**Oryza sativa OsJ_34518 (phosphoserine phosphatase) [A3CD22]**

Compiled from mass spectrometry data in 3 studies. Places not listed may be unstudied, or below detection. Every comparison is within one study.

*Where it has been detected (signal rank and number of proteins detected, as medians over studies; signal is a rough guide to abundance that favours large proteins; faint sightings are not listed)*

- leaf | rank 2100 of 7800 (3 studies, 2000 to 5800)
- seed | rank 3500 of 6000 (1 study)

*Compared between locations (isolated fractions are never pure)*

- seed vs leaf, in Oryza sativa: 2.5x lower (n=3)